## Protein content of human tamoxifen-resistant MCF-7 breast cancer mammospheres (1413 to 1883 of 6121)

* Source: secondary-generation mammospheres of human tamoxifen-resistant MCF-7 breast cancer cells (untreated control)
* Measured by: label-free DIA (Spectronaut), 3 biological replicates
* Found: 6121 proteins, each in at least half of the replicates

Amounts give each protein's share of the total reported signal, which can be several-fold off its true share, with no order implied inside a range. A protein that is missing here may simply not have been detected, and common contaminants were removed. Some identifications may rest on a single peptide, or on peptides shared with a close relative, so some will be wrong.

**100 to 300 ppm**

| gene | protein name |
| --- | --- |
| ABCF3 | ATP-binding cassette sub-family F member 3 |
| ACSS1 | Acetyl-coenzyme A synthetase 2-like, mitochondrial |
| ACTR3 | Actin-related protein 3 |
| AP3M1 | AP-3 complex subunit mu-1 |
| ARL2BP | ADP-ribosylation factor-like protein 2-binding protein |
| C8orf33 | UPF0488 protein C8orf33 |
| CFAP20 | Cilia- and flagella-associated protein 20 |
| CHP1 | Calcineurin B homologous protein 1 |
| CMAS | N-acylneuraminate cytidylyltransferase |
| CNP | 2',3'-cyclic-nucleotide 3'-phosphodiesterase |
| COG1 | Conserved oligomeric Golgi complex subunit 1 |
| COG4 | Conserved oligomeric Golgi complex subunit 4 |
| COX14 | Cytochrome c oxidase assembly protein COX14 |
| CTR9 | RNA polymerase-associated protein CTR9 homolog |
| CTU2 | Cytoplasmic tRNA 2-thiolation protein 2 |
| CYRIB | CYFIP-related Rac1 interactor B |
| DDB2 | DNA damage-binding protein 2 |
| DHTKD1 | 2-oxoadipate dehydrogenase complex component E1 |
| DNAAF5 | Dynein axonemal assembly factor 5 |
| EFHD2 | EF-hand domain-containing protein D2 |
| EIF2B5 | Translation initiation factor eIF2B subunit epsilon |
| ELAVL1 | ELAV-like protein 1 |
| ELP2 | Elongator complex protein 2 |
| ERLIN2 | Erlin-2 |
| EXOC2 | Exocyst complex component 2 |
| F11R | Junctional adhesion molecule A |
| FABP5 | Fatty acid-binding protein 5 |
| FAM3C | Protein FAM3C |
| FILIP1 | Filamin-A-interacting protein 1 |
| FOXK1 | Forkhead box protein K1 |
| GAK | Cyclin-G-associated kinase |
| GIPC1 | PDZ domain-containing protein GIPC1 |
| GLUL | Glutamine synthetase |
| GOLGA5 | Golgin subfamily A member 5 |
| GSKIP | GSK3B-interacting protein |
| HIP1R | Huntingtin-interacting protein 1-related protein |
| HMGCL | Hydroxymethylglutaryl-CoA lyase, mitochondrial |
| HSPBP1 | Hsp70-binding protein 1 |
| HTATIP2 | Protein HTATIP2 |
| HTATSF1 | 17S U2 SnRNP complex component HTATSF1 |
| KPNA3 | Importin subunit alpha-4 |
| LAMTOR3 | Ragulator complex protein LAMTOR3 |
| LLPH | Protein LLP homolog |
| LPCAT3 | Lysophospholipid acyltransferase 5 |
| LUC7L | Putative RNA-binding protein Luc7-like 1 |
| LYAR | Cell growth-regulating nucleolar protein |
| MEPCE | 7SK snRNA methylphosphate capping enzyme |
| METTL13 | eEF1A lysine and N-terminal methyltransferase |
| METTL2B | tRNA N(3)-cytidine methyltransferase METTL2B |
| MRPS11 | Small ribosomal subunit protein uS11m |
| MRPS21 | Small ribosomal subunit protein bS21m |
| MRPS35 | Small ribosomal subunit protein mS35 |
| MT-ND6 | NADH-ubiquinone oxidoreductase chain 6 |
| MYCBP | c-Myc-binding protein |
| MYL12B/MYL12A | Myosin regulatory light chain 12B |
| MYOF | Myoferlin |
| NACC1 | Nucleus accumbens-associated protein 1 |
| NAPG | Gamma-soluble NSF attachment protein |
| NDUFA13 | NADH dehydrogenase [ubiquinone] 1 alpha subcomplex subunit 13 |
| NDUFA3 | NADH dehydrogenase [ubiquinone] 1 alpha subcomplex subunit 3 |
| NELFCD | Negative elongation factor C/D |
| NIF3L1 | NIF3-like protein 1 |
| NOC2L | Nucleolar complex protein 2 homolog |
| NPC2 | NPC intracellular cholesterol transporter 2 |
| NUP205 | Nuclear pore complex protein Nup205 |
| NUP54 | Nucleoporin p54 |
| OXSR1 | Serine/threonine-protein kinase OSR1 |
| PAFAH1B2 | Platelet-activating factor acetylhydrolase IB subunit alpha2 |
| PDLIM1 | PDZ and LIM domain protein 1 |
| PEF1 | Peflin |
| PLCH1 | 1-phosphatidylinositol 4,5-bisphosphate phosphodiesterase eta-1 |
| PLOD3 | Multifunctional procollagen lysine hydroxylase and glycosyltransferase LH3 |
| PMPCB | Mitochondrial-processing peptidase subunit beta |
| POLR3B | DNA-directed RNA polymerase III subunit RPC2 |
| PRORP | Mitochondrial ribonuclease P catalytic subunit |
| PURA | Transcriptional activator protein Pur-alpha |
| RAB27B | Ras-related protein Rab-27B |
| RAD21 | Double-strand-break repair protein rad21 homolog |
| RANGAP1 | Ran GTPase-activating protein 1 |
| RIDA | 2-iminobutanoate/2-iminopropanoate deaminase |
| RPL10 | 60S ribosomal protein L10 |
| RRS1 | Ribosome biogenesis regulatory protein homolog |
| SDF2L1 | Stromal cell-derived factor 2-like protein 1 |
| SLC37A4 | Glucose-6-phosphate exchanger SLC37A4 |
| SLC39A7 | Zinc transporter SLC39A7 |
| SNRPB2 | U2 small nuclear ribonucleoprotein B'' |
| SNX1 | Sorting nexin-1 |
| SORD | Sorbitol dehydrogenase |
| SYNGR1 | Synaptogyrin-1 |
| SYPL1 | Synaptophysin-like protein 1 |
| TMEM192 | Transmembrane protein 192 |
| TMEM256 | Transmembrane protein 256 |
| TMT1A | Thiol S-methyltransferase TMT1A |
| TRIM24 | Transcription intermediary factor 1-alpha |
| TRPM7 | Transient receptor potential cation channel subfamily M member 7 |
| UBE2D1/UBE2D4 | Ubiquitin-conjugating enzyme E2 D1 |
| UBE2O | (E3-independent) E2 ubiquitin-conjugating enzyme |
| UBE2Q1 | Ubiquitin-conjugating enzyme E2 Q1 |
| UBXN7 | UBX domain-containing protein 7 |
| UCK2 | Uridine-cytidine kinase 2 |
| VPS18 | Vacuolar protein sorting-associated protein 18 homolog |
| VPS4B | Vacuolar protein sorting-associated protein 4B |
| VTI1B | Vesicle transport through interaction with t-SNAREs homolog 1B |
| VWA8 | von Willebrand factor A domain-containing protein 8 |
| WDR18 | WD repeat-containing protein 18 |
| WDTC1 | WD and tetratricopeptide repeats protein 1 |
| YIPF6 | Protein YIPF6 |
| YY1 | Transcriptional repressor protein YY1 |
| ZC3H15 | Zinc finger CCCH domain-containing protein 15 |
| ZNF709 | Zinc finger protein 709 |

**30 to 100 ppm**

| symbol | description |
| --- | --- |
| ABCD3 | ATP-binding cassette sub-family D member 3 |
| ABI1 | Abl interactor 1 |
| ABRACL | Costars family protein ABRACL |
| ABRAXAS2 | BRISC complex subunit Abraxas 2 |
| ACTB | Actin, cytoplasmic 1 |
| ADPRS | ADP-ribosylhydrolase ARH3 |
| ADRM1 | Proteasomal ubiquitin receptor ADRM1 |
| AGL | Glycogen debranching enzyme |
| AGO2 | Protein argonaute-2 |
| ALDH1B1 | Aldehyde dehydrogenase X, mitochondrial |
| ALDH2 | Aldehyde dehydrogenase, mitochondrial |
| ALG13 | UDP-N-acetylglucosamine transferase subunit ALG13 |
| ANXA4 | Annexin A4 |
| ANXA9 | Annexin A9 |
| APPL1 | DCC-interacting protein 13-alpha |
| AQR | RNA helicase aquarius |
| ARFGEF3 | Brefeldin A-inhibited guanine nucleotide-exchange protein 3 |
| ARHGAP35 | Rho GTPase-activating protein 35 |
| ARHGEF2 | Rho guanine nucleotide exchange factor 2 |
| ARIH1 | E3 ubiquitin-protein ligase ARIH1 |
| ARL2 | ADP-ribosylation factor-like protein 2 |
| ARSD | Arylsulfatase D |
| ASCC3 | Activating signal cointegrator 1 complex subunit 3 |
| ATAD1 | Outer mitochondrial transmembrane helix translocase |
| ATAD3A | ATPase family AAA domain-containing protein 3A |
| ATP2A2 | Sarcoplasmic/endoplasmic reticulum calcium ATPase 2 |
| ATP2B1 | Plasma membrane calcium-transporting ATPase 1 |
| ATP6V1B2 | V-type proton ATPase subunit B, brain isoform |
| ATP6V1G1 | V-type proton ATPase subunit G 1 |
| ATXN2L | Ataxin-2-like protein |
| ATXN7L3B | Ataxin-7-like protein 3B |
| AUP1 | Lipid droplet-regulating VLDL assembly factor AUP1 |
| BRAT1 | Integrator complex assembly factor BRAT1 |
| BUD31 | Protein BUD31 homolog |
| BYSL | Bystin |
| CAPN2 | Calpain-2 catalytic subunit |
| CAPZA2 | F-actin-capping protein subunit alpha-2 |
| CARMIL2 | Capping protein, Arp2/3 and myosin-I linker protein 2 |
| CASP6 | Caspase-6 |
| CCDC22 | Coiled-coil domain-containing protein 22 |
| CCDC93 | Coiled-coil domain-containing protein 93 |
| CCND3 | G1/S-specific cyclin-D3 |
| CD2AP | CD2-associated protein |
| CD46 | Membrane cofactor protein |
| CDC34 | Ubiquitin-conjugating enzyme E2 R1 |
| CDC42BPB | Serine/threonine-protein kinase MRCK beta |
| CDK2 | Cyclin-dependent kinase 2 |
| CDK9 | Cyclin-dependent kinase 9 |
| CGN | Cingulin |
| CGNL1 | Cingulin-like protein 1 |
| CHAC2 | Glutathione-specific gamma-glutamylcyclotransferase 2 |
| CHCHD1 | Small ribosomal subunit protein mS37 |
| CHCHD3 | MICOS complex subunit MIC19 |
| CHDH | Choline dehydrogenase, mitochondrial |
| CKS2 | Cyclin-dependent kinases regulatory subunit 2 |
| CLCN7 | H(+)/Cl(-) exchange transporter 7 |
| CLDN3 | Claudin-3 |
| CLIC3 | Chloride intracellular channel protein 3 |
| CNOT9 | CCR4-NOT transcription complex subunit 9 |
| COASY | Bifunctional coenzyme A synthase |
| COG5 | Conserved oligomeric Golgi complex subunit 5 |
| COG6 | Conserved oligomeric Golgi complex subunit 6 |
| COG8 | Conserved oligomeric Golgi complex subunit 8 |
| COPS3 | COP9 signalosome complex subunit 3 |
| COQ7 | NADPH-dependent 3-demethoxyubiquinone 3-hydroxylase, mitochondrial |
| COX20 | Cytochrome c oxidase assembly protein COX20, mitochondrial |
| COX7A2L | Cytochrome c oxidase subunit 7A2-like, mitochondrial |
| CPE | Carboxypeptidase E |
| CPSF3 | Cleavage and polyadenylation specificity factor subunit 3 |
| CRELD2 | Protein disulfide isomerase CRELD2 |
| CRK | Adapter molecule crk |
| CTCF | Transcriptional repressor CTCF |
| CWF19L1 | CWF19-like protein 1 |
| CYB561 | Transmembrane ascorbate-dependent reductase CYB561 |
| CYSTM1 | Cysteine-rich and transmembrane domain-containing protein 1 |
| DCAF11 | DDB1- and CUL4-associated factor 11 |
| DCK | Deoxycytidine kinase |
| DDI2 | Protein DDI1 homolog 2 |
| DDX39A | ATP-dependent RNA helicase DDX39A |
| DDX41 | Probable ATP-dependent RNA helicase DDX41 |
| DDX50 | ATP-dependent RNA helicase DDX50 |
| DDX54 | ATP-dependent RNA helicase DDX54 |
| DEGS1 | Sphingolipid delta(4)-desaturase DES1 |
| DHODH | Dihydroorotate dehydrogenase (quinone), mitochondrial |
| DHRS1 | Dehydrogenase/reductase SDR family member 1 |
| DHRS13 | Dehydrogenase/reductase SDR family member 13 |
| DHX33 | ATP-dependent RNA helicase DHX33 |
| DHX38 | Pre-mRNA-splicing factor ATP-dependent RNA helicase PRP16 |
| DIAPH2 | Protein diaphanous homolog 2 |
| DKC1 | H/ACA ribonucleoprotein complex subunit DKC1 |
| DNAJB11 | DnaJ homolog subfamily B member 11 |
| DNAJC1 | DnaJ homolog subfamily C member 1 |
| DNAJC13 | DnaJ homolog subfamily C member 13 |
| DNAJC17 | DnaJ homolog subfamily C member 17 |
| DNASE2 | Deoxyribonuclease-2-alpha |
| DOLPP1 | Dolichyldiphosphatase 1 |
| DPH6 | Diphthine--ammonia ligase |
| DUSP23 | Dual specificity protein phosphatase 23 |
| DUT | Deoxyuridine 5'-triphosphate nucleotidohydrolase |
| DYNC1LI2 | Cytoplasmic dynein 1 light intermediate chain 2 |
| ECI2 | Enoyl-CoA delta isomerase 2 |
| EMC10 | ER membrane protein complex subunit 10 |
| EPM2AIP1 | EPM2A-interacting protein 1 |
| EPN1 | Epsin-1 |
| EXOC1 | Exocyst complex component 1 |
| EXOC8 | Exocyst complex component 8 |
| EXOSC3 | Exosome complex component RRP40 |
| EXOSC5 | Exosome complex component RRP46 |
| FAM120A | Constitutive coactivator of PPAR-gamma-like protein 1 |
| FAM83H | Protein FAM83H |
| G6PC3 | Glucose-6-phosphatase 3 |
| GABPA | GA-binding protein alpha chain |
| GADD45GIP1 | Large ribosomal subunit protein mL64 |
| GAN | Gigaxonin |
| GATA3 | Trans-acting T-cell-specific transcription factor GATA-3 |
| GINS3 | DNA replication complex GINS protein PSF3 |
| GM2A | Ganglioside GM2 activator |
| GNAQ | Guanine nucleotide-binding protein G(q) subunit alpha |
| GOLGB1 | Golgin subfamily B member 1 |
| GPD1L | Glycerol-3-phosphate dehydrogenase 1-like protein |
| GPKOW | G-patch domain and KOW motifs-containing protein |
| GSTT1 | Glutathione S-transferase theta-1 |
| GTF3C2 | General transcription factor 3C polypeptide 2 |
| HACD2 | Very-long-chain (3R)-3-hydroxyacyl-CoA dehydratase 2 |
| HEATR5B | HEAT repeat-containing protein 5B |
| HEATR6 | HEAT repeat-containing protein 6 |
| HIKESHI | Protein Hikeshi |
| HLTF | Helicase-like transcription factor |
| HNRNPL | Heterogeneous nuclear ribonucleoprotein L |
| HNRNPUL2 | Heterogeneous nuclear ribonucleoprotein U-like protein 2 |
| HSBP1 | Heat shock factor-binding protein 1 |
| HSPB6 | Heat shock protein beta-6 |
| IGBP1 | Immunoglobulin-binding protein 1 |
| IGF2R | Cation-independent mannose-6-phosphate receptor |
| IMMT | MICOS complex subunit MIC60 |
| INPP4B | Inositol polyphosphate 4-phosphatase type II |
| INPPL1 | Phosphatidylinositol 3,4,5-trisphosphate 5-phosphatase 2 |
| INTS3 | Integrator complex subunit 3 |
| IVNS1ABP | Influenza virus NS1A-binding protein |
| KIF14 | Kinesin-like protein KIF14 |
| KPNB1 | Importin subunit beta-1 |
| KRTCAP2 | Dolichyl-diphosphooligosaccharide--protein glycosyltransferase subunit KCP2 |
| LACTB2 | Endoribonuclease LACTB2 |
| LAGE3 | EKC/KEOPS complex subunit LAGE3 |
| LAMTOR1 | Ragulator complex protein LAMTOR1 |
| LAMTOR5 | Ragulator complex protein LAMTOR5 |
| LCP1 | Plastin-2 |
| LEMD3 | Inner nuclear membrane protein Man1 |
| LEO1 | RNA polymerase-associated protein LEO1 |
| LMAN2L | VIP36-like protein |
| LMF2 | Lipase maturation factor 2 |
| LNPK | Endoplasmic reticulum junction formation protein lunapark |
| LRCH1 | Leucine-rich repeat and calponin homology domain-containing protein 1 |
| LRP10 | Low-density lipoprotein receptor-related protein 10 |
| LSM5 | U6 snRNA-associated Sm-like protein LSm5 |
| MANBA | Beta-mannosidase |
| MAP1LC3B2/MAP1LC3B | Microtubule-associated protein 1 light chain 3 beta 2 |
| MARS2 | Methionine--tRNA ligase, mitochondrial |
| MCFD2 | Multiple coagulation factor deficiency protein 2 |
| MCMBP | Mini-chromosome maintenance complex-binding protein |
| METAP1 | Methionine aminopeptidase 1 |
| METTL26 | Methyltransferase-like 26 |
| MGAT2 | Alpha-1,6-mannosyl-glycoprotein 2-beta-N-acetylglucosaminyltransferase |
| MIA2 | Melanoma inhibitory activity protein 2 |
| MIEF1 | Mitochondrial dynamics protein MIEF1 |
| MLEC | Malectin |
| MMGT1 | ER membrane protein complex subunit 5 |
| MOB1A | MOB kinase activator 1A |
| MOCS3 | Adenylyltransferase and sulfurtransferase MOCS3 |
| MPG | DNA-3-methyladenine glycosylase |
| MRPL1 | Large ribosomal subunit protein uL1m |
| MRPL14 | Large ribosomal subunit protein uL14m |
| MRPL30 | Large ribosomal subunit protein uL30m |
| MRPL34 | Large ribosomal subunit protein bL34m |
| MRPL45 | Large ribosomal subunit protein mL45 |
| MRPS10 | Small ribosomal subunit protein uS10m |
| MRPS12 | Small ribosomal subunit protein uS12m |
| MRPS14 | Small ribosomal subunit protein uS14m |
| MSMO1 | Methylsterol monooxygenase 1 |
| MT-CYB | Cytochrome b |
| MT-ND1 | NADH-ubiquinone oxidoreductase chain 1 |
| MTDH | Protein LYRIC |
| MTHFD1L | Monofunctional C1-tetrahydrofolate synthase, mitochondrial |
| MTPAP | Poly(A) RNA polymerase, mitochondrial |
| MYH9 | Myosin-9 |
| NAA10 | N-alpha-acetyltransferase 10 |
| NAB2 | NGFI-A-binding protein 2 |
| NCBP2AS2 | Protein NCBP2AS2 |
| NCOA5 | Nuclear receptor coactivator 5 |
| NCSTN | Nicastrin |
| NDUFA11 | NADH dehydrogenase [ubiquinone] 1 alpha subcomplex subunit 11 |
| NDUFA12 | NADH dehydrogenase [ubiquinone] 1 alpha subcomplex subunit 12 |
| NDUFB8 | NADH dehydrogenase [ubiquinone] 1 beta subcomplex subunit 8, mitochondrial |
| NDUFC2 | NADH dehydrogenase [ubiquinone] 1 subunit C2 |
| NDUFS7 | NADH dehydrogenase [ubiquinone] iron-sulfur protein 7, mitochondrial |
| NEDD4 | E3 ubiquitin-protein ligase NEDD4 |
| NEU1 | Sialidase-1 |
| NFKB2 | Nuclear factor NF-kappa-B p100 subunit |
| NIBAN1 | Protein Niban 1 |
| NKRF | NF-kappa-B-repressing factor |
| NLE1 | Notchless protein homolog 1 |
| NSUN4 | 5-cytosine rRNA methyltransferase NSUN4 |
| NSUN5 | 28S rRNA (cytosine-C(5))-methyltransferase |
| NT5DC1 | 5'-nucleotidase domain-containing protein 1 |
| NUDT1 | Oxidized purine nucleoside triphosphate hydrolase |
| NUDT14 | Uridine diphosphate glucose pyrophosphatase NUDT14 |
| NUP153 | Nuclear pore complex protein Nup153 |
| NUP214 | Nuclear pore complex protein Nup214 |
| NUP58 | Nucleoporin p58/p45 |
| NUP62 | Nuclear pore glycoprotein p62 |
| NUP88 | Nuclear pore complex protein Nup88 |
| NVL | Nuclear valosin-containing protein-like |
| OCIAD2 | OCIA domain-containing protein 2 |
| OCRL | Inositol polyphosphate 5-phosphatase OCRL |
| OPA3 | Optic atrophy 3 protein |
| OSGEP | tRNA N6-adenosine threonylcarbamoyltransferase |
| OSTC | Oligosaccharyltransferase complex subunit OSTC |
| OTULIN | Ubiquitin thioesterase otulin |
| PADI1 | Protein-arginine deiminase type-1 |
| PAWR | PRKC apoptosis WT1 regulator protein |
| PDCD4 | Programmed cell death protein 4 |
| PDCL | Phosducin-like protein |
| PDLIM7 | PDZ and LIM domain protein 7 |
| PDPK1 | 3-phosphoinositide-dependent protein kinase 1 |
| PEA15 | Astrocytic phosphoprotein PEA-15 |
| PEX11B | Peroxisomal membrane protein 11B |
| PHF2 | Lysine-specific demethylase PHF2 |
| PITPNA | Phosphatidylinositol transfer protein alpha isoform |
| POGZ | Pogo transposable element with ZNF domain |
| POLE4 | DNA polymerase epsilon subunit 4 |
| POLR2A | DNA-directed RNA polymerase II subunit RPB1 |
| PPM1A | Protein phosphatase 1A |
| PPP1R13L | RelA-associated inhibitor |
| PPP2R5E | Serine/threonine-protein phosphatase 2A 56 kDa regulatory subunit epsilon isoform |
| PPP4R2 | Serine/threonine-protein phosphatase 4 regulatory subunit 2 |
| PPP6R1 | Serine/threonine-protein phosphatase 6 regulatory subunit 1 |
| PREPL | Prolyl endopeptidase-like |
| PRKAA1 | 5'-AMP-activated protein kinase catalytic subunit alpha-1 |
| PRKD2 | Serine/threonine-protein kinase D2 |
| PRRC2C | Protein PRRC2C |
| PRX | Periaxin |
| PSME4 | Proteasome activator complex subunit 4 |
| PTGR3 | Prostaglandin reductase 3 |
| PTPN23 | Tyrosine-protein phosphatase non-receptor type 23 |
| PTPN6 | Tyrosine-protein phosphatase non-receptor type 6 |
| PUM2 | Pumilio homolog 2 |
| PUS7 | Pseudouridylate synthase 7 homolog |
| QDPR | Dihydropteridine reductase |
| QTRT2 | Queuine tRNA-ribosyltransferase accessory subunit 2 |
| RAB2A | Ras-related protein Rab-2A |
| RAB2B | Ras-related protein Rab-2B |
| RAB5B | Ras-related protein Rab-5B |
| RAB5C | Ras-related protein Rab-5C |
| RABL3 | Rab-like protein 3 |
| RABL6 | Rab-like protein 6 |
| RACK1 | Receptor of-activated protein C kinase 1 |
| RAE1 | mRNA export factor RAE1 |
| RAMAC | RNA guanine-N7 methyltransferase activating subunit |
| RBBP9 | Serine hydrolase RBBP9 |
| RBM10 | RNA-binding protein 10 |
| RBM12B | RNA-binding protein 12B |
| RDH14 | Retinol dehydrogenase 14 |
| RECQL5 | ATP-dependent DNA helicase Q5 |
| REEP4 | Receptor expression-enhancing protein 4 |
| RING1 | E3 ubiquitin-protein ligase RING1 |
| RNF113A | E3 ubiquitin-protein ligase RNF113A |
| RPAP3 | RNA polymerase II-associated protein 3 |
| RPP38 | Ribonuclease P protein subunit p38 |
| RPUSD1 | RNA pseudouridylate synthase domain-containing protein 1 |
| RRBP1 | Ribosome-binding protein 1 |
| RRP1B | Ribosomal RNA processing protein 1 homolog B |
| RRP9 | U3 small nucleolar RNA-interacting protein 2 |
| RTF1 | RNA polymerase-associated protein RTF1 homolog |
| SAFB2 | Scaffold attachment factor B2 |
| SCCPDH | Saccharopine dehydrogenase-like oxidoreductase |
| SEC24A | Protein transport protein Sec24A |
| SEC24B | Protein transport protein Sec24B |
| SEH1L | Nucleoporin SEH1 |
| SERPINB9 | Serpin B9 |
| SIN3A | Paired amphipathic helix protein Sin3a |
| SLC25A20 | Mitochondrial carnitine/acylcarnitine carrier protein |
| SLC29A1 | Equilibrative nucleoside transporter 1 |
| SLC2A1 | Solute carrier family 2, facilitated glucose transporter member 1 |
| SLC35E1 | Solute carrier family 35 member E1 |
| SLIT1 | Slit homolog 1 protein |
| SLIT2 | Slit homolog 2 protein |
| SMAP1 | Stromal membrane-associated protein 1 |
| SMCHD1 | Structural maintenance of chromosomes flexible hinge domain-containing protein 1 |
| SMIM14 | Small integral membrane protein 14 |
| SMN1 | Survival motor neuron protein |
| SNAP29 | Synaptosomal-associated protein 29 |
| SP1 | Transcription factor Sp1 |
| SPAG9 | C-Jun-amino-terminal kinase-interacting protein 4 |
| SREK1 | Splicing regulatory glutamine/lysine-rich protein 1 |
| SRP19 | Signal recognition particle 19 kDa protein |
| SRSF9 | Serine/arginine-rich splicing factor 9 |
| STAM2 | Signal transducing adapter molecule 2 |
| STOML2 | Stomatin-like protein 2, mitochondrial |
| STON1 | Stonin-1 |
| STX7 | Syntaxin-7 |
| SUPT5H | Transcription elongation factor SPT5 |
| TARS2 | Threonine--tRNA ligase, mitochondrial |
| TBC1D15 | TBC1 domain family member 15 |
| TES | Testin |
| THOC3 | THO complex subunit 3 |
| THOC6 | THO complex subunit 6 |
| TIGAR | Fructose-2,6-bisphosphatase TIGAR |
| TIMM29 | Mitochondrial import inner membrane translocase subunit Tim29 |
| TIMM9 | Mitochondrial import inner membrane translocase subunit Tim9 |
| TIMP1 | Metalloproteinase inhibitor 1 |
| TMA16 | Translation machinery-associated protein 16 |
| TMED1 | Transmembrane emp24 domain-containing protein 1 |
| TMED4 | Transmembrane emp24 domain-containing protein 4 |
| TMEM126A | Transmembrane protein 126A |
| TMEM167B | Protein kish-B |
| TMEM18 | Transmembrane protein 18 |
| TMEM214 | Transmembrane protein 214 |
| TMEM230 | Transmembrane protein 230 |
| TMEM238 | Transmembrane protein 238 |
| TMEM245 | Transmembrane protein 245 |
| TMEM41B | Transmembrane protein 41B |
| TMEM87A | Transmembrane protein 87A |
| TMT1B | Thiol S-methyltransferase TMT1B |
| TMUB1 | Transmembrane and ubiquitin-like domain-containing protein 1 |
| TMX3 | Protein disulfide-isomerase TMX3 |
| TOP2B | DNA topoisomerase 2-beta |
| TOR1AIP2 | Torsin-1A-interacting protein 2 |
| TPMT | Thiopurine S-methyltransferase |
| TRA2A | Transformer-2 protein homolog alpha |
| TRAPPC1 | Trafficking protein particle complex subunit 1 |
| TRAPPC5 | Trafficking protein particle complex subunit 5 |
| TRAPPC6B | Trafficking protein particle complex subunit 6B |
| TRUB1 | Pseudouridylate synthase TRUB1 |
| TSR1 | Pre-rRNA-processing protein TSR1 homolog |
| TXLNG | Gamma-taxilin |
| UAP1 | UDP-N-acetylhexosamine pyrophosphorylase |
| UBE2S | Ubiquitin-conjugating enzyme E2 S |
| UBE3C | Ubiquitin-protein ligase E3C |
| UBE4A | Ubiquitin conjugation factor E4 A |
| UBLCP1 | Ubiquitin-like domain-containing CTD phosphatase 1 |
| UBR4 | E3 ubiquitin-protein ligase UBR4 |
| UBXN4 | UBX domain-containing protein 4 |
| UHRF1 | E3 ubiquitin-protein ligase UHRF1 |
| UNC13B | Protein unc-13 homolog B |
| UPF3B | Regulator of nonsense transcripts 3B |
| UQCC5 | Ubiquinol-cytochrome c reductase complex assembly factor 5 |
| USP9X | Ubiquitin carboxyl-terminal hydrolase 9X |
| VAMP7 | Vesicle-associated membrane protein 7 |
| VPS37C | Vacuolar protein sorting-associated protein 37C |
| VPS4A | Vacuolar protein sorting-associated protein 4A |
| WASH3P/WASH2P | Putative WAS protein family homolog 3 |
| WASHC3 | WASH complex subunit 3 |
| WBP11 | WW domain-binding protein 11 |
| WDR11 | WD repeat-containing protein 11 |
| WDR4 | tRNA (guanine-N(7)-)-methyltransferase non-catalytic subunit WDR4 |
| XPO4 | Exportin-4 |
| XRCC4 | DNA repair protein XRCC4 |
| YBX3 | Y-box-binding protein 3 |
| YES1 | Tyrosine-protein kinase Yes |
| ZNF638 | Zinc finger protein 638 |
| ZW10 | Centromere/kinetochore protein zw10 homolog |